Chlorocebus sabaeus FXR2 FMR1 autosomal homolog 2

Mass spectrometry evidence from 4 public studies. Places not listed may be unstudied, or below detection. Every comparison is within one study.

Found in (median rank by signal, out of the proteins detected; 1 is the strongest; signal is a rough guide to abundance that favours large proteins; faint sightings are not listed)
* COS-7 cells — no. 1700 of 7900 (1 study)
* Vero E6 cells (Chlorocebus sabaeus with Severe acute respiratory syndrome coronavirus 2) — no. 1400 of 4400 (3 studies, 910 to 2000)
* Vero E6 cells — no. 1700 of 6100 (1 study)